# Arabidopsis thaliana ACA1, Calcium-transporting ATPase 1 [Q37145]

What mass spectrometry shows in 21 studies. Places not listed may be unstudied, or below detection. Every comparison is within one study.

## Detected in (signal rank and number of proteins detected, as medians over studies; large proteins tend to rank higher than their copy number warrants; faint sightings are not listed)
* shoot — #1300 of 5200 (2 studies, 1200 to 1400)
* root — #1800 of 6600 (5 studies, 730 to 4500)
* seedling — #2600 of 5800 (4 studies, 760 to 3600)
* whole plant — #2700 of 5600 (4 studies, 2300 to 3900)
* cultured cells — #2700 of 5100 (2 studies, 1500 to 3900)

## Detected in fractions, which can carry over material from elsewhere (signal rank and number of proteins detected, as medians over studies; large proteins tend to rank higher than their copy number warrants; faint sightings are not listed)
* rosette, apoplast — #190 of 820 (1 study)

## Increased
* leaves of 28-day-old Arabidopsis thaliana plants | pNHP1 line vs wild type | 3.5× (n=3)
* leaves of 28-day-old Arabidopsis thaliana plants | pNHP2 line vs wild type | 3.2× (n=3)
* whole seedlings of Arabidopsis thaliana Col-0 grown 3 days in the dark | 24 h white light vs 0 h (etiolated) | 19× (n=3)
* whole seedlings of Arabidopsis thaliana Col-0 grown 3 days in the dark | 48 h white light vs 0 h (etiolated) | 9.8× (n=3)
* 12-day-old Arabidopsis thaliana seedlings | snap33-1 mutant vs wild type | 1.6× (n=3)
* whole Arabidopsis thaliana plants | var1-1 mutant vs wild type, under cold stress at 12 °C | 8.2× (n=3)
* Arabidopsis thaliana plants | nitrogen starvation vs control with nitrogen, in atg5 knockout | 1.8× (n=4)

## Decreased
* apoplastic cell wall-associated proteins extracted with CaCl2 from rosettes of Arabidopsis thaliana accession Col-0 | cold acclimation vs non-acclimated | 2.7× (n=4)
* seeds of Arabidopsis thaliana accession Cvi-0 vs seeds of Arabidopsis thaliana accession Col-0 | Cvi-0 vs Col-0, imbibed seeds, polysomal fraction | 7.2× (n=3)

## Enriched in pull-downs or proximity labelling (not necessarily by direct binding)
* streptavidin pull-downs from roots of Arabidopsis thaliana seedlings fed biotin | CASP1-TurboID vs plasma membrane TurboID (SYP122) | 5.4× (n=3)